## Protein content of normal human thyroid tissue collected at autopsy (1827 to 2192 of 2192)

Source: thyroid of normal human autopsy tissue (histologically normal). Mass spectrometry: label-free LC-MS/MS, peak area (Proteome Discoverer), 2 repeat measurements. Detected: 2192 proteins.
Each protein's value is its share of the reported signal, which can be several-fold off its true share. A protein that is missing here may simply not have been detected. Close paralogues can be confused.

Gene	Accession	Protein name	Amount (ppm)
PACSIN2	Q9UNF0	Protein kinase C and casein kinase substrate in neurons protein 2	9.1
ERO1A	Q96HE7	ERO1-like protein alpha	9
TRA2B	P62995	Transformer-2 protein homolog beta	9
VAC14	Q08AM6	Protein VAC14 homolog	8.9
SMARCC2	Q8TAQ2	SWI/SNF complex subunit SMARCC2	8.9
COA6	Q5JTJ3	Cytochrome c oxidase assembly factor 6 homolog	8.9
IGKV1-27	A0A075B6S5	Immunoglobulin kappa variable 1-27	8.9
SMAP1	Q8IYB5	Stromal membrane-associated protein 1	8.9
GSPT1	P15170	Eukaryotic peptide chain release factor GTP-binding subunit ERF3A	8.9
NCSTN	Q92542	Nicastrin	8.8
PSMD12	O00232	26S proteasome non-ATPase regulatory subunit 12	8.8
FERMT1	Q9BQL6	Fermitin family homolog 1	8.7
CYRIA	Q9H0Q0	CYFIP-related Rac1 interactor A	8.7
HMGN2	P05204	Non-histone chromosomal protein HMG-17	8.6
GFUS	Q13630	GDP-L-fucose synthase	8.6
FERMT2	Q96AC1	Fermitin family homolog 2	8.6
SMARCC1	Q92922	SWI/SNF complex subunit SMARCC1	8.6
CENPV	Q7Z7K6	Centromere protein V	8.5
GOLGA2	Q08379	Golgin subfamily A member 2	8.5
MTPAP	Q9NVV4	Poly(A) RNA polymerase, mitochondrial	8.5
IPO5	O00410	Importin-5	8.5
MLYCD	O95822	Malonyl-CoA decarboxylase, mitochondrial	8.5
TACO1	Q9BSH4	Translational activator of cytochrome c oxidase 1	8.3
RAP1GDS1	P52306	Rap1 GTPase-GDP dissociation stimulator 1	8.3
NDUFA7	O95182	NADH dehydrogenase [ubiquinone] 1 alpha subcomplex subunit 7	8.3
LAMP2	P13473	Lysosome-associated membrane glycoprotein 2	8.3
GLRX5	Q86SX6	Glutaredoxin-related protein 5, mitochondrial	8.3
SNRPC	P09234	U1 small nuclear ribonucleoprotein C	8.2
CTTN	Q14247	Src substrate cortactin	8.2
SUN1	O94901	SUN domain-containing protein 1	8.2
TK2	O00142	Thymidine kinase 2, mitochondrial	8.1
NOL3	O60936	Nucleolar protein 3	8.1
NUDT5	Q9UKK9	ADP-sugar pyrophosphatase	8
MBOAT7	Q96N66	Membrane-bound acylglycerophosphatidylinositol O-acyltransferase MBOAT7	8
PRCP	P42785	Lysosomal Pro-X carboxypeptidase	8
EMD	P50402	Emerin	8
KGD4	P82909	Alpha-ketoglutarate dehydrogenase component 4	8
TMEM130	Q8N3G9	Transmembrane protein 130	8
PSMA2	P25787	Proteasome subunit alpha type-2	7.9
PPP3CC	P48454	Serine/threonine-protein phosphatase 2B catalytic subunit gamma isoform	7.9
PSPC1	Q8WXF1	Paraspeckle component 1	7.9
RAP2A	P10114	Ras-related protein Rap-2a	7.9
RAB23	Q9ULC3	Ras-related protein Rab-23	7.9
PLCH1	Q4KWH8	1-phosphatidylinositol 4,5-bisphosphate phosphodiesterase eta-1	7.8
ABI3BP	Q7Z7G0	Target of Nesh-SH3	7.8
NRP1	O14786	Neuropilin-1	7.8
LSM8	O95777	U6 snRNA-associated Sm-like protein LSm8	7.8
DKC1	O60832	H/ACA ribonucleoprotein complex subunit DKC1	7.8
PSMA3	P25788	Proteasome subunit alpha type-3	7.8
FCSK	Q8N0W3	L-fucose kinase	7.8
RTN4IP1	Q8WWV3	NAD(P)H oxidoreductase RTN4IP1, mitochondrial	7.7
PLXNB2	O15031	Plexin-B2	7.7
CD151	P48509	CD151 antigen	7.7
ARMT1	Q9H993	Damage-control phosphatase ARMT1	7.6
ADAR	P55265	Double-stranded RNA-specific adenosine deaminase	7.6
TRIM2	Q9C040	Tripartite motif-containing protein 2	7.6
GNS	P15586	N-acetylglucosamine-6-sulfatase	7.6
DDRGK1	Q96HY6	DDRGK domain-containing protein 1	7.6
COMMD3	Q9UBI1	COMM domain-containing protein 3	7.5
DCTD	P32321	Deoxycytidylate deaminase	7.5
RPS24	P62847	Small ribosomal subunit protein eS24	7.5
SF3A1	Q15459	Splicing factor 3A subunit 1	7.5
HDDC2	Q7Z4H3	5'-deoxynucleotidase HDDC2	7.4
SEPHS1	P49903	Selenide, water dikinase 1	7.4
DIAPH1	O60610	Protein diaphanous homolog 1	7.3
OXA1L	Q15070	Mitochondrial inner membrane protein OXA1L	7.3
PBDC1	Q9BVG4	Protein PBDC1	7.2
EIPR1	Q53HC9	EARP and GARP complex-interacting protein 1	7.2
PRODH	O43272	Proline dehydrogenase 1, mitochondrial	7.2
GSTT1	P30711	Glutathione S-transferase theta-1	7.1
NAGK	Q9UJ70	N-acetyl-D-glucosamine kinase	7.1
ALOX5AP	P20292	Arachidonate 5-lipoxygenase-activating protein	7
PSMD8	P48556	26S proteasome non-ATPase regulatory subunit 8	7
PLSCR4	Q9NRQ2	Phospholipid scramblase 4	7
MTHFD1L	Q6UB35	Monofunctional C1-tetrahydrofolate synthase, mitochondrial	7
PECR	Q9BY49	Peroxisomal trans-2-enoyl-CoA reductase	7
PSMC4	P43686	26S proteasome regulatory subunit 6B	7
C16orf89	Q6UX73	UPF0764 protein C16orf89	6.9
COPS2	P61201	COP9 signalosome complex subunit 2	6.8
RPRD1B	Q9NQG5	Regulation of nuclear pre-mRNA domain-containing protein 1B	6.8
RPRD1A	Q96P16	Regulation of nuclear pre-mRNA domain-containing protein 1A	6.8
DYSF	O75923	Dysferlin	6.8
PDCD5	O14737	Programmed cell death protein 5	6.8
RPA1	P27694	Replication protein A 70 kDa DNA-binding subunit	6.8
PSMD6	Q15008	26S proteasome non-ATPase regulatory subunit 6	6.8
PSMD13	Q9UNM6	26S proteasome non-ATPase regulatory subunit 13	6.8
KANK2	Q63ZY3	KN motif and ankyrin repeat domain-containing protein 2	6.8
QNG1	Q5T6V5	Queuosine 5'-phosphate N-glycosylase/hydrolase	6.7
CASK	O14936	Peripheral plasma membrane protein CASK	6.7
RAD23A	P54725	UV excision repair protein RAD23 homolog A	6.7
PSMD1	Q99460	26S proteasome non-ATPase regulatory subunit 1	6.6
LSM6	P62312	U6 snRNA-associated Sm-like protein LSm6	6.6
PDCD10	Q9BUL8	Programmed cell death protein 10	6.6
UBE4A	Q14139	Ubiquitin conjugation factor E4 A	6.5
EMC1	Q8N766	ER membrane protein complex subunit 1	6.5
ALDH16A1	Q8IZ83	Aldehyde dehydrogenase family 16 member A1	6.5
ITGB3	P05106	Integrin beta-3	6.4
MAN2B1	O00754	Lysosomal alpha-mannosidase	6.4
ZYX	Q15942	Zyxin	6.4
SCO1	O75880	Protein SCO1 homolog, mitochondrial	6.4
ITPR3	Q14573	Inositol 1,4,5-trisphosphate-gated calcium channel ITPR3	6.4
ACE	P12821	Angiotensin-converting enzyme	6.3
MAP1LC3B2	A6NCE7	Microtubule-associated protein 1 light chain 3 beta 2	6.3
MAP1LC3A	Q9H492	Microtubule-associated protein 1 light chain 3 alpha	6.3
PDS5B	Q9NTI5	Sister chromatid cohesion protein PDS5 homolog B	6.3
FARP1	Q9Y4F1	FERM, ARHGEF and pleckstrin domain-containing protein 1	6.2
ADD3	Q9UEY8	Gamma-adducin	6.2
REEP5	Q00765	Receptor expression-enhancing protein 5	6.2
PLXDC2	Q6UX71	Plexin domain-containing protein 2	6.2
NUP210	Q8TEM1	Nuclear pore membrane glycoprotein 210	6.1
DNPH1	O43598	5-hydroxymethyl-dUMP N-hydrolase	6.1
DNAJB11	Q9UBS4	DnaJ homolog subfamily B member 11	6.1
MRPL15	Q9P015	Large ribosomal subunit protein uL15m	6.1
SBDS	Q9Y3A5	Ribosome maturation protein SBDS	6.1
UBA3	Q8TBC4	NEDD8-activating enzyme E1 catalytic subunit	6
PLEKHO2	Q8TD55	Pleckstrin homology domain-containing family O member 2	6
RDH14	Q9HBH5	Retinol dehydrogenase 14	5.9
DYNC1LI1	Q9Y6G9	Cytoplasmic dynein 1 light intermediate chain 1	5.9
VPS13C	Q709C8	Intermembrane lipid transfer protein VPS13C	5.9
ABCB7	O75027	Iron-sulfur clusters transporter ABCB7, mitochondrial	5.9
TRIM25	Q14258	E3 ubiquitin/ISG15 ligase TRIM25	5.8
H6PD	O95479	GDH/6PGL endoplasmic bifunctional protein	5.8
COPS3	Q9UNS2	COP9 signalosome complex subunit 3	5.8
NDUFB7	P17568	NADH dehydrogenase [ubiquinone] 1 beta subcomplex subunit 7	5.8
SSRP1	Q08945	FACT complex subunit SSRP1	5.7
TMLHE	Q9NVH6	Trimethyllysine dioxygenase, mitochondrial	5.7
SUPT16H	Q9Y5B9	FACT complex subunit SPT16	5.7
CORO1B	Q9BR76	Coronin-1B	5.6
OPA3	Q9H6K4	Optic atrophy 3 protein	5.6
TMX2	Q9Y320	Thioredoxin-related transmembrane protein 2	5.6
PHF5A	Q7RTV0	PHD finger-like domain-containing protein 5A	5.6
F12	P00748	Coagulation factor XII	5.5
TBRG4	Q969Z0	FAST kinase domain-containing protein 4	5.5
PSMG1	O95456	Proteasome assembly chaperone 1	5.5
LMF2	Q9BU23	Lipase maturation factor 2	5.4
LEMD2	Q8NC56	LEM domain-containing protein 2	5.4
TRNT1	Q96Q11	CCA tRNA nucleotidyltransferase 1, mitochondrial	5.4
CCAR2	Q8N163	Cell cycle and apoptosis regulator protein 2	5.4
DCPS	Q96C86	m7GpppX diphosphatase	5.3
SNX6	Q9UNH7	Sorting nexin-6	5.3
UBA2	Q9UBT2	SUMO-activating enzyme subunit 2	5.3
PRPSAP1	Q14558	Phosphoribosyl pyrophosphate synthase-associated protein 1	5.3
VASP	P50552	Vasodilator-stimulated phosphoprotein	5.3
GPSM1	Q86YR5	G-protein-signaling modulator 1	5.2
SUPV3L1	Q8IYB8	ATP-dependent RNA helicase SUPV3L1, mitochondrial	5.2
SNRPD3	P62318	Small nuclear ribonucleoprotein Sm D3	5.1
USP9X	Q93008	Ubiquitin carboxyl-terminal hydrolase 9X	5.1
CCAR1	Q8IX12	Cell division cycle and apoptosis regulator protein 1	5.1
CORO7	P57737	Coronin-7	5.1
GCN1	Q92616	Stalled ribosome sensor GCN1	5.1
SEC24B	O95487	Protein transport protein Sec24B	5.1
YARS2	Q9Y2Z4	Tyrosine--tRNA ligase, mitochondrial	5.1
EIF3E	P60228	Eukaryotic translation initiation factor 3 subunit E	5
DCTN1	Q14203	Dynactin subunit 1	5
GMPPA	Q96IJ6	Mannose-1-phosphate guanylyltransferase regulatory subunit alpha	5
PLCD1	P51178	1-phosphatidylinositol 4,5-bisphosphate phosphodiesterase delta-1	5
EIF3J	O75822	Eukaryotic translation initiation factor 3 subunit J	4.9
LACTB2	Q53H82	Endoribonuclease LACTB2	4.9
GPS1	Q13098	COP9 signalosome complex subunit 1	4.9
C8G	P07360	Complement component C8 gamma chain	4.9
ITGAV	P06756	Integrin alpha-V	4.9
PUS1	Q9Y606	Pseudouridylate synthase 1 homolog	4.8
GGACT	Q9BVM4	Gamma-glutamylaminecyclotransferase	4.8
PARVB	Q9HBI1	Beta-parvin	4.8
PHYHIP	Q92561	Phytanoyl-CoA hydroxylase-interacting protein	4.8
PIP4K2C	Q8TBX8	Phosphatidylinositol 5-phosphate 4-kinase type-2 gamma	4.8
NFS1	Q9Y697	Cysteine desulfurase	4.8
TCIRG1	Q13488	V-type proton ATPase 116 kDa subunit a 3	4.8
ATP6AP2	O75787	Renin receptor	4.7
CCDC22	O60826	Coiled-coil domain-containing protein 22	4.7
CTSC	P53634	Dipeptidyl peptidase 1	4.7
EIF2B2	P49770	Translation initiation factor eIF2B subunit beta	4.7
ATOSA	Q32MH5	Atos homolog protein A	4.7
TANGO2	Q6ICL3	Transport and Golgi organization protein 2 homolog	4.7
IBA57	Q5T440	Iron-sulfur cluster assembly factor IBA57, mitochondrial	4.7
SNX12	Q9UMY4	Sorting nexin-12	4.7
COQ10B	Q9H8M1	Coenzyme Q-binding protein COQ10 homolog B, mitochondrial	4.7
MRPL17	Q9NRX2	Large ribosomal subunit protein bL17m	4.7
EXOC6	Q8TAG9	Exocyst complex component 6	4.6
ABCB10	Q9NRK6	ATP-binding cassette sub-family B member 10, mitochondrial	4.6
MTOR	P42345	Serine/threonine-protein kinase mTOR	4.6
STXBP2	Q15833	Syntaxin-binding protein 2	4.6
FAF1	Q9UNN5	FAS-associated factor 1	4.6
CNBP	P62633	CCHC-type zinc finger nucleic acid binding protein	4.5
NDUFB8	O95169	NADH dehydrogenase [ubiquinone] 1 beta subcomplex subunit 8, mitochondrial	4.5
AP3D1	O14617	AP-3 complex subunit delta-1	4.5
SNRPF	P62306	Small nuclear ribonucleoprotein F	4.5
ACTL6A	O96019	Actin-like protein 6A	4.5
OCLN	Q16625	Occludin	4.5
ERH	P84090	Enhancer of rudimentary homolog	4.5
ESAM	Q96AP7	Endothelial cell-selective adhesion molecule	4.5
NARS2	Q96I59	Asparaginyl-tRNA synthetase	4.4
GADD45GIP1	Q8TAE8	Large ribosomal subunit protein mL64	4.4
TBR1	Q16650	T-box brain protein 1	4.4
PPCS	Q9HAB8	Phosphopantothenate--cysteine ligase	4.4
PTPRC	P08575	Receptor-type tyrosine-protein phosphatase C	4.4
HDLBP	Q00341	Vigilin	4.4
SPINT2	O43291	Kunitz-type protease inhibitor 2	4.3
TAP1	Q03518	Antigen peptide transporter 1	4.3
STRBP	Q96SI9	Spermatid perinuclear RNA-binding protein	4.3
CHMP2A	O43633	Charged multivesicular body protein 2a	4.3
DUSP23	Q9BVJ7	Dual specificity protein phosphatase 23	4.3
IFI16	Q16666	Gamma-interferon-inducible protein 16	4.3
IL1RAP	Q9NPH3	Interleukin-1 receptor accessory protein	4.3
USP14	P54578	Ubiquitin carboxyl-terminal hydrolase 14	4.2
MRPL47	Q9HD33	Large ribosomal subunit protein uL29m	4.2
MTFR1L	Q9H019	Mitochondrial fission regulator 1-like	4.2
IGFBP7	Q16270	Insulin-like growth factor-binding protein 7	4.2
ABCF1	Q8NE71	ATP-binding cassette sub-family F member 1	4.1
GFM1	Q96RP9	Elongation factor G, mitochondrial	4.1
CSNK2B	P67870	Casein kinase II subunit beta	4.1
VAMP7	P51809	Vesicle-associated membrane protein 7	4.1
LDAH	Q9H6V9	Lipid droplet-associated hydrolase	4.1
MAN2B2	Q9Y2E5	Epididymis-specific alpha-mannosidase	4.1
COA4	Q9NYJ1	Cytochrome c oxidase assembly factor 4 homolog, mitochondrial	4.1
SUN2	Q9UH99	SUN domain-containing protein 2	4.1
UBLCP1	Q8WVY7	Ubiquitin-like domain-containing CTD phosphatase 1	4
DDI2	Q5TDH0	Protein DDI1 homolog 2	4
BZW2	Q9Y6E2	eIF5-mimic protein 1	4
RAD23B	P54727	UV excision repair protein RAD23 homolog B	4
ADISSP	Q9GZN8	Adipose-secreted signaling protein	4
SDF4	Q9BRK5	45 kDa calcium-binding protein	4
EXOC3L4	Q17RC7	Exocyst complex component 3-like protein 4	4
SRSF11	Q05519	Serine/arginine-rich splicing factor 11	3.9
ROCK1	Q13464	Rho-associated protein kinase 1	3.9
ROCK2	O75116	Rho-associated protein kinase 2	3.9
TBL2	Q9Y4P3	Transducin beta-like protein 2	3.8
SNRPD1	P62314	Small nuclear ribonucleoprotein Sm D1	3.8
BAG6	P46379	Large proline-rich protein BAG6	3.8
HSPBP1	Q9NZL4	Hsp70-binding protein 1	3.8
UBA6	A0AVT1	Ubiquitin-like modifier-activating enzyme 6	3.8
PSMD7	P51665	26S proteasome non-ATPase regulatory subunit 7	3.8
SYK	P43405	Tyrosine-protein kinase SYK	3.8
TMX3	Q96JJ7	Protein disulfide-isomerase TMX3	3.7
FAM114A1	Q8IWE2	Protein NOXP20	3.7
MELK	Q14680	Maternal embryonic leucine zipper kinase	3.7
TMED1	Q13445	Transmembrane emp24 domain-containing protein 1	3.7
TNFAIP8	O95379	Tumor necrosis factor alpha-induced protein 8	3.6
PTCD3	Q96EY7	Small ribosomal subunit protein mS39	3.6
LRRC1	Q9BTT6	Leucine-rich repeat-containing protein 1	3.6
GBA1	P04062	Lysosomal acid glucosylceramidase	3.6
CSK	P41240	Tyrosine-protein kinase CSK	3.5
BAG2	O95816	BAG family molecular chaperone regulator 2	3.5
PABPN1	Q86U42	Polyadenylate-binding protein 2	3.5
CADM1	Q9BY67	Cell adhesion molecule 1	3.5
GPR179	Q6PRD1	Probable G-protein coupled receptor 179	3.5
SBNO2	Q9Y2G9	Protein strawberry notch homolog 2	3.5
GMPR	P36959	GMP reductase 1	3.4
POLDIP2	Q9Y2S7	Polymerase delta-interacting protein 2	3.4
PTER	Q96BW5	N-acetyltaurine hydrolase	3.4
NUDT9	Q9BW91	ADP-ribose pyrophosphatase, mitochondrial	3.4
MAGT1	Q9H0U3	Dolichyl-diphosphooligosaccharide--protein glycosyltransferase subunit MAGT1	3.4
COPS5	Q92905	COP9 signalosome complex subunit 5	3.4
WDR76	Q9H967	WD repeat-containing protein 76	3.3
MOB2	Q70IA6	MOB kinase activator 2	3.3
LPGAT1	Q92604	Acyl-CoA:lysophosphatidylglycerol acyltransferase 1	3.3
NSDHL	Q15738	Sterol-4-alpha-carboxylate 3-dehydrogenase, decarboxylating	3.3
C8orf82	Q6P1X6	UPF0598 protein C8orf82	3.2
MAP1S	Q66K74	Microtubule-associated protein 1S	3.2
EIF4G2	P78344	Eukaryotic translation initiation factor 4 gamma 2	3.2
RRAGA	Q7L523	Ras-related GTP-binding protein A	3.2
MEGF8	Q7Z7M0	Multiple epidermal growth factor-like domains protein 8	3.2
DUOX2	Q9NRD8	Dual oxidase 2	3.2
CRELD1	Q96HD1	Protein disulfide isomerase CRELD1	3.2
STAG2	Q8N3U4	Cohesin subunit SA-2	3.2
CTSA	P10619	Lysosomal protective protein	3.2
U2SURP	O15042	U2 snRNP-associated SURP motif-containing protein	3.1
TBCB	Q99426	Tubulin-folding cofactor B	3.1
ITGA3	P26006	Integrin alpha-3	3.1
FUBP3	Q96I24	Far upstream element-binding protein 3	3
DYNLRB1	Q9NP97	Dynein light chain roadblock-type 1	3
MPI	P34949	Mannose-6-phosphate isomerase	3
PHYHD1	Q5SRE7	Phytanoyl-CoA dioxygenase domain-containing protein 1	2.9
STX4	Q12846	Syntaxin-4	2.9
OXSM	Q9NWU1	3-oxoacyl-[acyl-carrier-protein] synthase, mitochondrial	2.9
ARL1	P40616	ADP-ribosylation factor-like protein 1	2.9
CDK5RAP3	Q96JB5	CDK5 regulatory subunit-associated protein 3	2.9
CYTH2	Q99418	Cytohesin-2	2.8
CYTH1	Q15438	Cytohesin-1	2.8
CYTH3	O43739	Cytohesin-3	2.8
DTYMK	P23919	Thymidylate kinase	2.8
MSI2	Q96DH6	RNA-binding protein Musashi homolog 2	2.8
MRPL16	Q9NX20	Large ribosomal subunit protein uL16m	2.8
ZC3HAV1L	Q96H79	Zinc finger CCCH-type antiviral protein 1-like	2.8
DPY30	Q9C005	Protein dpy-30 homolog	2.7
ILKAP	Q9H0C8	Integrin-linked kinase-associated serine/threonine phosphatase 2C	2.7
LTBP4	Q8N2S1	Latent-transforming growth factor beta-binding protein 4	2.7
HS1BP3	Q53T59	HCLS1-binding protein 3	2.7
MAN2C1	Q9NTJ4	Alpha-mannosidase 2C1	2.7
ELMO1	Q92556	Engulfment and cell motility protein 1	2.7
FCGRT	P55899	IgG receptor FcRn large subunit p51	2.6
COPS6	Q7L5N1	COP9 signalosome complex subunit 6	2.6
APPL1	Q9UKG1	DCC-interacting protein 13-alpha	2.6
TTC38	Q5R3I4	Tetratricopeptide repeat protein 38	2.6
RAP1GAP	P47736	Rap1 GTPase-activating protein 1	2.6
PNPLA6	Q8IY17	Patatin-like phospholipase domain-containing protein 6	2.5
SRP68	Q9UHB9	Signal recognition particle subunit SRP68	2.5
DOCK6	Q96HP0	Dedicator of cytokinesis protein 6	2.5
PI4KA	P42356	Phosphatidylinositol 4-kinase alpha	2.4
UQCC2	Q9BRT2	Ubiquinol-cytochrome c reductase complex assembly factor 2	2.4
NECTIN2	Q92692	Nectin-2	2.4
CWC27	Q6UX04	Spliceosome-associated protein CWC27 homolog	2.4
SELENOP	P49908	Selenoprotein P	2.4
ACBD3	Q9H3P7	Golgi resident protein GCP60	2.4
IGF2R	P11717	Cation-independent mannose-6-phosphate receptor	2.3
C1RL	Q9NZP8	Complement C1r subcomponent-like protein	2.3
MAN1A1	P33908	Mannosyl-oligosaccharide 1,2-alpha-mannosidase IA	2.3
ATP6V1G1	O75348	V-type proton ATPase subunit G 1	2.3
IPO4	Q8TEX9	Importin-4	2.3
QTRT2	Q9H974	Queuine tRNA-ribosyltransferase accessory subunit 2	2.3
PANK4	Q9NVE7	4'-phosphopantetheine phosphatase	2.3
PITPNB	P48739	Phosphatidylinositol transfer protein beta isoform	2.2
DCAKD	Q8WVC6	Dephospho-CoA kinase domain-containing protein	2.2
GRSF1	Q12849	G-rich sequence factor 1	2.2
FTO	Q9C0B1	Alpha-ketoglutarate-dependent dioxygenase FTO	2.2
TBC1D13	Q9NVG8	TBC1 domain family member 13	2.1
PDS5A	Q29RF7	Sister chromatid cohesion protein PDS5 homolog A	2.1
MRPL40	Q9NQ50	Large ribosomal subunit protein mL40	2.1
ABCB6	Q9NP58	ATP-binding cassette sub-family B member 6	2.1
WDR77	Q9BQA1	Methylosome protein WDR77	2.1
ETF1	P62495	Eukaryotic peptide chain release factor subunit 1	2.1
MYBBP1A	Q9BQG0	Myb-binding protein 1A	2
SQSTM1	Q13501	Sequestosome-1	2
CST6	Q15828	Cystatin-M	2
FZD1	Q9UP38	Frizzled-1	2
GALNT3	Q14435	Polypeptide N-acetylgalactosaminyltransferase 3	2
STXBP3	O00186	Syntaxin-binding protein 3	1.9
DDX49	Q9Y6V7	Probable ATP-dependent RNA helicase DDX49	1.9
ENY2	Q9NPA8	Transcription and mRNA export factor ENY2	1.9
NFIB	O00712	Nuclear factor 1 B-type	1.9
MFSD10	Q14728	Major facilitator superfamily domain-containing protein 10	1.9
VWA8	A3KMH1	von Willebrand factor A domain-containing protein 8	1.8
MAN2A1	Q16706	Alpha-mannosidase 2	1.8
NUP188	Q5SRE5	Nucleoporin NUP188	1.8
LIMS2	Q7Z4I7	LIM and senescent cell antigen-like-containing domain protein 2	1.8
BCL2	P10415	Apoptosis regulator Bcl-2	1.7
HMGN4	O00479	High mobility group nucleosome-binding domain-containing protein 4	1.7
PPP6R3	Q5H9R7	Serine/threonine-protein phosphatase 6 regulatory subunit 3	1.7
NEK7	Q8TDX7	Serine/threonine-protein kinase Nek7	1.7
TMEM214	Q6NUQ4	Transmembrane protein 214	1.6
ABCF3	Q9NUQ8	ATP-binding cassette sub-family F member 3	1.6
VPS36	Q86VN1	Vacuolar protein-sorting-associated protein 36	1.6
MRPL23	Q16540	Large ribosomal subunit protein uL23m	1.6
CARS1	P49589	Cysteine--tRNA ligase, cytoplasmic	1.6
JCAD	Q9P266	Junctional cadherin 5-associated protein	1.6
PIGS	Q96S52	GPI-anchor transamidase component PIGS	1.5
ITIH3	Q06033	Inter-alpha-trypsin inhibitor heavy chain H3	1.4
EIF2B5	Q13144	Translation initiation factor eIF2B subunit epsilon	1.4
TANC2	Q9HCD6	Protein TANC2	1.4
EXOC1	Q9NV70	Exocyst complex component 1	1.3
SRRT	Q9BXP5	Serrate RNA effector molecule homolog	1.2
GPC1	P35052	Glypican-1	1.2
GOLT1B	Q9Y3E0	Vesicle transport protein GOT1B	1.1
GPR158	Q5T848	Metabotropic glycine receptor	1.1
SUPT6H	Q7KZ85	Transcription elongation factor SPT6	0.97
ASAP1	Q9ULH1	Arf-GAP with SH3 domain, ANK repeat and PH domain-containing protein 1	0.97
ASAP2	O43150	Arf-GAP with SH3 domain, ANK repeat and PH domain-containing protein 2	0.97
RAB3GAP1	Q15042	Rab3 GTPase-activating protein catalytic subunit	0.95
CHMP7	Q8WUX9	Charged multivesicular body protein 7	0.94
CUL5	Q93034	Cullin-5	0.92
TARS2	Q9BW92	Threonine--tRNA ligase, mitochondrial	0.92
TPRKB	Q9Y3C4	EKC/KEOPS complex subunit TPRKB	0.85
AFF2	P51816	AF4/FMR2 family member 2	0.65
SEMA4C	Q9C0C4	Semaphorin-4C	0.54
KMT2D	O14686	Histone-lysine N-methyltransferase 2D	0.4
TBC1D9	Q6ZT07	TBC1 domain family member 9	0.043